**Protein content of the rat heart left ventricle (1 to 336 of 5388)**

Biopsies of the left ventricular free wall were taken from healthy rats, homogenised in a detergent buffer and analysed by label-free mass spectrometry after peptide fractionation. The left ventricle pumps blood into the systemic circulation and is the thickest-walled chamber of the heart.

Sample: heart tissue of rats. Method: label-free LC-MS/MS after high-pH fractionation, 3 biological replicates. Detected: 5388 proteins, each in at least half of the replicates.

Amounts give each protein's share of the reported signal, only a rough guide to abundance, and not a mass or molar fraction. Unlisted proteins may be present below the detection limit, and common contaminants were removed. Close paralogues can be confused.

Rank	Symbol	Description	Amount (%)
1	Atp5b	ATP synthase, H+ transporting, mitochondrial F1 complex, beta polypeptide	1.7
2	Atp5f1a	ATP synthase F(1) complex subunit alpha, mitochondrial	1.7
3	Aco2	Aconitate hydratase, mitochondrial	1.6
4	Mybpc3	myosin binding protein C, cardiac	1.3
5	Idh2	isocitrate dehydrogenase 2 (NADP+), mitochondrial	1.3
6	Atp2a2	ATPase, Ca++ transporting, cardiac muscle, slow twitch 2	1.2
7	Mb	Myoglobin	1.2
8	Alb	albumin	1.1
9	Hba-a2	hemoglobin, alpha 1	1.1
10	Slc25a4	solute carrier family 25 (mitochondrial carrier	1.1
11	Ckm	creatine kinase, muscle	1.1
12	Nnt	nicotinamide nucleotide transhydrogenase	1.1
13	ENSRNOG00000048955	beta-globin	1
14	Gapdh	glyceraldehyde-3-phosphate dehydrogenase	1
15	Ldhb	L-lactate dehydrogenase B chain	0.99
16	Mdh2	Malate dehydrogenase, mitochondrial	0.99
17	Acadl	Long-chain specific acyl-CoA dehydrogenase, mitochondrial	0.88
18	Hadha	Trifunctional enzyme subunit alpha, mitochondrial	0.86
19	Myh6	myosin, heavy chain 6, cardiac muscle, alpha	0.85
20	Ogdh	2-oxoglutarate dehydrogenase complex component E1	0.83
21	Aldoa	aldolase A, fructose-bisphosphate	0.77
22	Got2	glutamic-oxaloacetic transaminase 2, mitochondrial	0.76
23	Ndufs1	NADH dehydrogenase (ubiquinone) Fe-S protein 1	0.71
24	Pygm	phosphorylase, glycogen, muscle	0.69
25	Acaa2	acetyl-CoA acyltransferase 2	0.68
26	Acadvl	acyl-CoA dehydrogenase, very long chain	0.67
27	Fabp3	Fatty acid-binding protein, heart	0.65
28	Uqcrc2	Cytochrome b-c1 complex subunit 2, mitochondrial	0.64
29	Ldha	L-lactate dehydrogenase A chain	0.62
30	Hadhb	Trifunctional enzyme subunit beta, mitochondrial	0.6
31	Tf	transferrin	0.56
32	Got1	glutamic-oxaloacetic transaminase 1, soluble	0.54
33	Cryab	Alpha-crystallin B chain	0.53
34	Hspd1	60 kDa heat shock protein, mitochondrial	0.53
35	Ckmt2	creatine kinase, mitochondrial 2	0.52
36	Myom2	myomesin 2	0.5
37	Atp5po	ATP synthase peripheral stalk subunit OSCP, mitochondrial	0.5
38	Cs	citrate synthase	0.48
39	Pkm	pyruvate kinase, muscle	0.48
40	Acsl1	Long-chain-fatty-acid--CoA ligase 1	0.47
41	Dlat	Dihydrolipoyllysine-residue acetyltransferase component of pyruvate dehydrogenase complex, mitochondrial	0.46
42	Acat1	Acetyl-CoA acetyltransferase, mitochondrial	0.45
43	Mdh1	Malate dehydrogenase, cytoplasmic	0.45
44	Aldh6a1	aldehyde dehydrogenase 6 family, member A1	0.44
45	Pgk1	phosphoglycerate kinase 1	0.44
46	Actc1	Actin, alpha cardiac muscle 1	0.44
47	Mug1	murinoglobulin-2-like	0.43
48	Etfa	electron-transfer-flavoprotein, alpha polypeptide	0.42
49	Uqcrc1	Cytochrome b-c1 complex subunit 1, mitochondrial	0.42
50	Pdhb	pyruvate dehydrogenase (lipoamide) beta	0.41
51	Sdha	succinate dehydrogenase complex, subunit A, flavoprotein (Fp)	0.4
52	Pdha1l1	pyruvate dehydrogenase (lipoamide) alpha 1-like 1	0.38
53	Srl	sarcalumenin	0.37
54	Dld	dihydrolipoamide dehydrogenase	0.37
55	Ahnak	AHNAK nucleoprotein	0.34
56	Tpi1	triosephosphate isomerase-like	0.34
57	Sucla2	succinate-CoA ligase, ADP-forming, beta subunit	0.33
58	Etfb	Electron transfer flavoprotein subunit beta	0.33
59	Atp5pb	ATP synthase peripheral stalk subunit b, mitochondrial	0.33
60	ENSRNOG00000034093	Uncharacterized protein	0.33
61	Cycs	Cytochrome c, somatic	0.32
62	Hspa9	Stress-70 protein, mitochondrial	0.32
63	Oxct1	3-oxoacid CoA transferase 1	0.32
64	Vdac1	Non-selective voltage-gated ion channel VDAC1	0.31
65	Myom1	myomesin 1	0.31
66	Fh	Fumarate hydratase, mitochondrial	0.31
67	Dlst	dihydrolipoamide S-succinyltransferase (E2 component of 2-oxo-glutarate complex)	0.3
68	Slc25a3	solute carrier family 25 (mitochondrial carrier, phosphate carrier), member 3	0.3
69	Eno3	Beta-enolase	0.3
70	Eef1a2	eukaryotic translation elongation factor 1 alpha 2	0.29
71	Atp5c1	ATP synthase, H+ transporting, mitochondrial F1 complex, gamma polypeptide 1	0.29
72	C3	complement component 3	0.29
73	Etfdh	electron-transferring-flavoprotein dehydrogenase	0.29
74	Ryr2	Ryanodine receptor 2	0.29
75	Uqcrfs1	Cytochrome b-c1 complex subunit Rieske, mitochondrial	0.29
76	Immt	inner membrane protein, mitochondrial	0.28
77	Hsp90ab1	heat shock protein 90 alpha (cytosolic), class B member 1	0.28
78	ENSRNOG00000028543	Uncharacterized protein	0.27
79	Acads	acyl-CoA dehydrogenase, C-2 to C-3 short chain	0.27
80	Echs1	Enoyl-CoA hydratase, mitochondrial	0.27
81	Hbb	hemoglobin, beta	0.27
82	Cox5a	cytochrome c oxidase, subunit Va	0.26
83	Ndufv1	NADH dehydrogenase (ubiquinone) flavoprotein 1	0.26
84	Gpi	Glucose-6-phosphate isomerase	0.26
85	Tufm	Elongation factor Tu, mitochondrial	0.26
86	Anxa6	annexin A6	0.26
87	Ndufa9	NADH dehydrogenase (ubiquinone) 1 alpha subcomplex, 9	0.26
88	Acadm	acyl-CoA dehydrogenase, C-4 to C-12 straight chain	0.26
89	Atp5h	ATP synthase, H+ transporting, mitochondrial Fo complex, subunit d	0.25
90	Ckb	creatine kinase, brain	0.25
91	Casq2	calsequestrin 2 (cardiac muscle)	0.25
92	Acot2	acyl-CoA thioesterase 2	0.25
93	Pzp	pregnancy-zone protein	0.25
94	Tubb4b	tubulin, beta 4B class IVb	0.24
95	Ndufs3	NADH dehydrogenase (ubiquinone) Fe-S protein 3	0.24
96	Cox4i1	cytochrome c oxidase subunit IV isoform 1	0.24
97	Hadh	Hydroxyacyl-coenzyme A dehydrogenase, mitochondrial	0.24
98	Ndufv2	NADH dehydrogenase [ubiquinone] flavoprotein 2, mitochondrial	0.24
99	Nme2	Nucleoside diphosphate kinase B	0.23
100	Tuba4a	Tubulin alpha-4A chain	0.23
101	Vcl	Vinculin	0.23
102	Aldh2	aldehyde dehydrogenase 2 family (mitochondrial)	0.23
103	Ndufs2	NADH dehydrogenase [ubiquinone] iron-sulfur protein 2, mitochondrial	0.22
104	Pygb	phosphorylase, glycogen	0.22
105	Pfkm	phosphofructokinase, muscle	0.22
106	Mt-co2	Cytochrome c oxidase subunit 2	0.22
107	Atp5j	ATP synthase, H+ transporting, mitochondrial Fo complex, subunit F6	0.21
108	Eci1	enoyl-CoA delta isomerase 1	0.21
109	Acsf2	Medium-chain acyl-CoA ligase ACSF2, mitochondrial	0.21
110	Cpt2	carnitine palmitoyltransferase 2	0.21
111	Vcp	Transitional endoplasmic reticulum ATPase	0.21
112	Prdx3	peroxiredoxin 3	0.2
113	Decr1	2,4-dienoyl CoA reductase 1, mitochondrial	0.2
114	Suclg1	succinate-CoA ligase, alpha subunit	0.2
115	Eef2	Elongation factor 2	0.2
116	Cox6c2	Cytochrome c oxidase subunit 6C-2	0.2
117	RGD1303003	homolog of zebrafish ES1	0.2
118	Atp1a2	Sodium/potassium-transporting ATPase subunit alpha-2	0.19
119	Myl3	Myosin light chain 3	0.19
120	Sdhb	succinate dehydrogenase complex, subunit B, iron sulfur (Ip)	0.19
121	ENSRNOG00000022637	Uncharacterized protein	0.18
122	Idh3a	isocitrate dehydrogenase 3 (NAD+) alpha	0.18
123	Atp1a1	Sodium/potassium-transporting ATPase subunit alpha-1	0.18
124	Ndufa10	NADH dehydrogenase (ubiquinone) 1 alpha subcomplex 10	0.18
125	Hbb-b1	Hemoglobin subunit beta-2	0.17
126	Ndufa6	NADH dehydrogenase (ubiquinone) 1 alpha subcomplex, 6 (B14)	0.17
127	A1i3	C3 and PZP-like, alpha-2-macroglobulin domain containing 8	0.17
128	Prdx5	peroxiredoxin 5	0.17
129	Prdx2	peroxiredoxin 2	0.17
130	Cpt1b	Carnitine O-palmitoyltransferase 1, muscle isoform	0.16
131	Serpina1	serpin peptidase inhibitor, clade A (alpha-1 antiproteinase, antitrypsin), member 1	0.16
132	Akr1b1	aldo-keto reductase family 1, member B1 (aldose reductase)	0.16
133	Slc25a12	solute carrier family 25 (aspartate/glutamate carrier), member 12	0.16
134	Atp5i	ATP synthase, H+ transporting, mitochondrial Fo complex, subunit E	0.16
135	Cox5b	cytochrome c oxidase subunit Vb	0.16
136	Ech1	enoyl CoA hydratase 1, peroxisomal	0.16
137	Uqcrb	ubiquinol-cytochrome c reductase binding protein	0.16
138	Atp5mg	ATP synthase F(0) complex subunit g, mitochondrial	0.16
139	Hsd17b10	hydroxysteroid (17-beta) dehydrogenase 10	0.16
140	Prdx6	peroxiredoxin 6	0.16
141	Hspa5	heat shock protein 5	0.16
142	Cox6b1	similar to cytochrome c oxidase, subunit VIb polypeptide 1	0.15
143	Phb1	Prohibitin 1	0.15
144	Naca	nascent polypeptide-associated complex alpha subunit	0.15
145	Ldb3	LIM domain binding 3	0.15
146	Pebp1	phosphatidylethanolamine binding protein 1	0.15
147	Slc25a5	ADP/ATP translocase 2	0.15
148	Pccb	propionyl CoA carboxylase, beta polypeptide	0.15
149	Park7	parkinson protein 7	0.15
150	Vdac2	voltage-dependent anion channel 2	0.15
151	Acss1	acyl-CoA synthetase short-chain family member 1	0.15
152	Trim72	Tripartite motif-containing protein 72	0.15
153	Hsdl2	hydroxysteroid dehydrogenase like 2	0.15
154	Fabp4	fatty acid binding protein 4, adipocyte	0.15
155	Phb2	prohibitin 2	0.15
156	Hspb6	Heat shock protein beta-6	0.14
157	Ivd	Isovaleryl-CoA dehydrogenase, mitochondrial	0.14
158	Idh3B	isocitrate dehydrogenase 3 (NAD+) beta	0.14
159	Ndufa8	NADH dehydrogenase (ubiquinone) 1 alpha subcomplex, 8	0.14
160	Ptrf	polymerase I and transcript release factor	0.14
161	Pcca	propionyl CoA carboxylase, alpha polypeptide	0.14
162	Ndufs5b	NADH dehydrogenase (ubiquinone) Fe-S protein 5	0.14
163	Ndufb10	NADH dehydrogenase (ubiquinone) 1 beta subcomplex, 10	0.14
164	Sptan1	spectrin, alpha, non-erythrocytic 1	0.14
165	Crat	carnitine O-acetyltransferase	0.13
166	Pgm1	phosphoglucomutase 1	0.13
167	Lrpprc	leucine-rich pentatricopeptide repeat containing	0.13
168	Ndufa4	NADH dehydrogenase (ubiquinone) 1 alpha subcomplex, 4	0.13
169	Eci2	enoyl-CoA delta isomerase 2	0.13
170	Dync1h1	dynein cytoplasmic 1 heavy chain 1	0.13
171	Ywhae	14-3-3 protein epsilon	0.13
172	Aifm1	Apoptosis-inducing factor 1, mitochondrial	0.13
173	Glud1	glutamate dehydrogenase 1	0.13
174	Tln1	talin 1	0.13
175	Ak1	adenylate kinase 1	0.13
176	LOC500712	Serine protease inhibitor	0.12
177	ENSRNOG00000020602	NADH dehydrogenase (ubiquinone) 1 alpha subcomplex, 13	0.12
178	Slc25a13	solute carrier family 25 (aspartate/glutamate carrier), member 13	0.12
179	Suclg2	succinate-CoA ligase, GDP-forming, beta subunit	0.12
180	Pgam2	Phosphoglycerate mutase 2	0.12
181	Agl	amylo-alpha-1, 6-glucosidase, 4-alpha-glucanotransferase	0.12
182	Pgam1	Phosphoglycerate mutase 1	0.12
183	Cltc	clathrin, heavy chain (Hc)	0.12
184	Anxa5	annexin A5	0.12
185	Sod1	superoxide dismutase 1, soluble	0.12
186	Crip2	Cysteine-rich protein 2	0.12
187	Vdac3	voltage-dependent anion channel 3	0.12
188	Gbas	glioblastoma amplified sequence	0.11
189	Mccc1	methylcrotonoyl-CoA carboxylase 1 (alpha)	0.11
190	Csrp3	cysteine and glycine-rich protein 3 (cardiac LIM protein)	0.11
191	Anxa2	annexin A2	0.11
192	Hspe1	heat shock protein 1 (chaperonin 10)	0.11
193	H1-4	Histone H1.4	0.11
194	Maoa	monoamine oxidase A	0.11
195	ENSRNOG00000049394	NADH dehydrogenase (ubiquinone) Fe-S protein 6	0.11
196	Hist1h4b	histone cluster 1, H4b	0.11
197	Prdx1	Peroxiredoxin-1	0.11
198	Adssl1	adenylosuccinate synthase like 1	0.11
199	Flnc	Filamin-C	0.11
200	Uqcrq	ubiquinol-cytochrome c reductase, complex III subunit VII	0.1
201	Cisd1	CDGSH iron sulfur domain 1	0.1
202	Dbt	dihydrolipoamide branched chain transacylase E2	0.1
203	Coq8a	Atypical kinase COQ8A, mitochondrial	0.1
204	Cd36	CD36 molecule (thrombospondin receptor)	0.1
205	Opa1	optic atrophy 1	0.099
206	Idh3g	isocitrate dehydrogenase 3 (NAD), gamma	0.099
207	Sod2	Superoxide dismutase [Mn], mitochondrial	0.098
208	Ndufb4	similar to NADH dehydrogenase (ubiquinone) 1 beta subcomplex, 4, 15kDa	0.097
209	Hprt1	hypoxanthine phosphoribosyltransferase 1	0.096
210	Ca1	Carbonic anhydrase 1	0.095
211	Ehd2	EH domain-containing protein 2	0.094
212	Coq9	coenzyme Q9	0.094
213	Ehd1	EH domain-containing protein 1	0.094
214	Ndufa5	NADH dehydrogenase (ubiquinone) 1 alpha subcomplex 5	0.092
215	Mccc2	Methylcrotonoyl-CoA carboxylase beta chain, mitochondrial	0.092
216	Hpx	Hemopexin	0.092
217	Ndufs4	NADH dehydrogenase [ubiquinone] iron-sulfur protein 4, mitochondrial	0.091
218	Cox7a2	cytochrome c oxidase subunit VIIa polypeptide 2	0.09
219	Hk1	hexokinase 1	0.09
220	Atp5j2	ATP synthase, H+ transporting, mitochondrial Fo complex, subunit F2	0.089
221	Sptbn1	spectrin, beta, non-erythrocytic 1	0.089
222	Gpx1	Glutathione peroxidase 1	0.089
223	ENSRNOG00000047158	selenium binding protein 1	0.089
224	Uba1	ubiquitin-like modifier activating enzyme 1	0.088
225	Slc25a11	solute carrier family 25 (mitochondrial carrier	0.087
226	Ndufa2	NADH dehydrogenase (ubiquinone) 1 alpha subcomplex, 2	0.087
227	Dmd	Dystrophin	0.086
228	Ndrg2	NDRG family member 2	0.086
229	Ndufs7	NADH dehydrogenase (ubiquinone) Fe-S protein 7	0.086
230	CYCA	TRIMCyp-like	0.086
231	Atp1b1	ATPase, Na+/K+ transporting, beta 1 polypeptide	0.085
232	Ppp2r1a	protein phosphatase 2, regulatory subunit A, alpha	0.085
233	Ndufa12	NADH dehydrogenase (ubiquinone) 1 alpha subcomplex, 12	0.085
234	Serpina3c	serine (or cysteine) proteinase inhibitor, clade A, member 3C	0.085
235	Ahsg	Alpha-2-HS-glycoprotein	0.083
236	Hspb1	heat shock protein B1	0.082
237	H2b	histone cluster 1, H2bc-like 1	0.082
238	Gstm2	glutathione S-transferase mu 2	0.081
239	Acad9	acyl-CoA dehydrogenase family, member 9	0.079
240	Hibadh	3-hydroxyisobutyrate dehydrogenase	0.079
241	Des	desmin	0.078
242	Lamc1	laminin, gamma 1	0.078
243	Ndufa7	NADH dehydrogenase (ubiquinone) 1 alpha subcomplex, 7	0.076
244	Pdia3	protein disulfide isomerase family A, member 3	0.076
245	Mrps36	mitochondrial ribosomal protein S36	0.076
246	Ndufb9	NADH dehydrogenase (ubiquinone) 1 beta subcomplex, 9	0.076
247	Lama2	laminin, alpha 2	0.076
248	Apoa1	Apolipoprotein A-I	0.076
249	Samm50	Sorting and assembly machinery component 50 homolog	0.076
250	Lgals1	Galectin-1	0.075
251	Plin4	perilipin 4	0.073
252	Ugp2	UDP-glucose pyrophosphorylase 2	0.073
253	Atp5d	ATP synthase, H+ transporting, mitochondrial F1 complex, delta subunit	0.073
254	Msn	moesin	0.073
255	Letm1	Mitochondrial proton/calcium exchanger protein	0.073
256	Ndufb7	NADH dehydrogenase (ubiquinone) 1 beta subcomplex, 7	0.072
257	Gdi2	GDP dissociation inhibitor 2	0.072
258	Chchd3	coiled-coil-helix-coiled-coil-helix domain containing 3	0.072
259	Ndufs8	NADH dehydrogenase (ubiquinone) Fe-S protein 8	0.072
260	Ndufc2	NADH dehydrogenase (ubiquinone) 1, subcomplex unknown, 2	0.071
261	Cbr1	carbonyl reductase	0.07
262	Hp	haptoglobin	0.07
263	Lamb1	laminin, beta 1	0.067
264	Tuba1b	tubulin, alpha 1A	0.067
265	Lonp1	Lon protease homolog, mitochondrial	0.067
266	Cav1	caveolin 1, caveolae protein	0.066
267	Slc25a20	solute carrier family 25 (carnitine/acylcarnitine translocase), member 20	0.066
268	Dbi	diazepam binding inhibitor (GABA receptor modulator, acyl-CoA binding protein)	0.066
269	Vwa8	von Willebrand factor A domain containing 8	0.066
270	Lmna	lamin A/C	0.066
271	Fga	fibrinogen alpha chain	0.065
272	Cyc1	cytochrome c-1	0.065
273	Ndufb5	NADH dehydrogenase (ubiquinone) 1 beta subcomplex, 5	0.065
274	Pfn1	Profilin-1	0.064
275	Atic	5-aminoimidazole-4-carboxamide ribonucleotide formyltransferase/IMP cyclohydrolase	0.064
276	Uqcrh	ubiquinol-cytochrome c reductase hinge protein	0.064
277	Hspg2	perlecan (heparan sulfate proteoglycan 2)	0.063
278	Hba-a3	globin, alpha	0.062
279	Macrod1	MACRO domain containing 1	0.062
280	Myl10	myosin, light chain 10, regulatory	0.062
281	Ca2	Carbonic anhydrase 2	0.062
282	Bckdha	branched chain ketoacid dehydrogenase E1, alpha polypeptide	0.06
283	Cand1	Cullin-associated NEDD8-dissociated protein 1	0.06
284	Cavin2	Caveolae-associated protein 2	0.06
285	Ak2	adenylate kinase 2	0.06
286	Hnrnpa2b1	heterogeneous nuclear ribonucleoprotein A2/B1	0.059
287	C1qbp	complement component 1, q subcomponent binding protein	0.059
288	Anxa11	annexin A11	0.059
289	Aldh9a1	aldehyde dehydrogenase 9 family, member A1	0.058
290	Rps27a	Ubiquitin-ribosomal protein eS31 fusion protein	0.057
291	Hibch	3-hydroxyisobutyryl-CoA hydrolase, mitochondrial	0.057
292	Mif	Macrophage migration inhibitory factor	0.057
293	Vim	vimentin	0.057
294	Hspa4	heat shock protein 4	0.057
295	Ndufb8	NADH dehydrogenase (ubiquinone) 1 beta subcomplex 8	0.056
296	Cat	Catalase	0.056
297	Tnnt2	troponin T type 2 (cardiac)	0.055
298	Mtch2	mitochondrial carrier 2	0.055
299	Atp5mk	ATP synthase F(0) complex subunit k, mitochondrial	0.055
300	Serpinc1	serpin peptidase inhibitor, clade C (antithrombin), member 1	0.054
301	Pdhx	pyruvate dehydrogenase complex, component X	0.054
302	Smyd1	SET and MYND domain containing 1	0.054
303	Aprt	adenine phosphoribosyl transferase	0.054
304	Myl2	Myosin regulatory light chain 2, ventricular/cardiac muscle isoform	0.053
305	P4hb	Protein disulfide-isomerase	0.053
306	Mpst	3-mercaptopyruvate sulfurtransferase	0.053
307	Pdk1	pyruvate dehydrogenase kinase, isozyme 1	0.052
308	Ywhag	14-3-3 protein gamma	0.052
309	Prkar1a	protein kinase, cAMP-dependent, regulatory, type I, alpha	0.052
310	Txnrd2	Thioredoxin reductase 2, mitochondrial	0.051
311	Atp5e	ATP synthase, H+ transporting, mitochondrial F1 complex, epsilon subunit	0.051
312	Aldh5a1	aldehyde dehydrogenase 5 family, member A1	0.051
313	Apoa4	apolipoprotein A-IV	0.051
314	Mpc2	Mitochondrial pyruvate carrier 2	0.051
315	Ywhah	tyrosine 3-monooxygenase/tryptophan 5-monooxygenase activation protein, eta	0.051
316	Dnm1l	Dynamin-1-like protein	0.051
317	Acad10	acyl-CoA dehydrogenase family, member 10	0.05
318	Cfl1	cofilin 1, non-muscle	0.05
319	Pdk2	pyruvate dehydrogenase kinase, isozyme 2	0.049
320	Cct2	T-complex protein 1 subunit beta	0.049
321	Nid1	nidogen 1	0.049
322	Iffo2	taste receptor, type 1, member 2	0.049
323	Ywhaz	tyrosine 3-monooxygenase/tryptophan 5-monooxygenase activation protein, zeta	0.049
324	Map4	microtubule-associated protein 4	0.049
325	Hnrnpk	heterogeneous nuclear ribonucleoprotein K	0.048
326	Akr1c15	Aldo-keto reductase family 1 member C15	0.048
327	Tns1	tensin 1	0.048
328	Flna	filamin A, alpha	0.048
329	Eprs	glutamyl-prolyl-tRNA synthetase	0.048
330	Mylk3	Myosin light chain kinase 3	0.048
331	Plec	plectin	0.047
332	ENSRNOG00000000146	nebulette	0.047
333	Bcat2	branched chain amino acid transaminase 2, mitochondrial	0.047
334	Tpm1	tropomyosin 1, alpha	0.047
335	Itih4	inter-alpha-trypsin inhibitor heavy chain family, member 4	0.047
336	Me3	malic enzyme 3, NADP(+)-dependent, mitochondrial	0.047

The most abundant proteins are mitochondrial ATP synthase subunits, citric acid cycle enzymes such as aconitase and Idh2, and fatty acid oxidation enzymes, alongside the contractile and calcium-handling proteins Mybpc3, Myh6 and SERCA2 (Atp2a2). This fits a heart that runs mainly on oxidative metabolism of fatty acids. Albumin, hemoglobin and transferrin come from blood retained in the tissue.